# TCDM_07377 (Trichohyalin) in Trypanosoma cruzi

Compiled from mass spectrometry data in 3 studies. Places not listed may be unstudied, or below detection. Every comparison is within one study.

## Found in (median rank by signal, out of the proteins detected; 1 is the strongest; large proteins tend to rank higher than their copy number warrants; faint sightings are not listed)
cultured cells: no. 950 of 3200 (3 studies, 880 to 1400)
cultured cells (Trypanosoma cruzi with Rattus norvegicus): no. 1100 of 3100 (1 study)

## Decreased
Trypanosoma cruzi Sylvio X10 metacyclic trypomastigotes purified from culture vs Trypanosoma cruzi Sylvio X10 epimastigotes from axenic culture | metacyclic trypomastigotes vs epimastigotes | 2.2-fold (n=4)
Trypanosoma cruzi Sylvio X10 cell culture-derived trypomastigotes from infected H9-C2 cardiomyocyte cultures vs Trypanosoma cruzi Sylvio X10 epimastigotes from axenic culture | cell-derived trypomastigotes vs epimastigotes | 1.4-fold (n=4)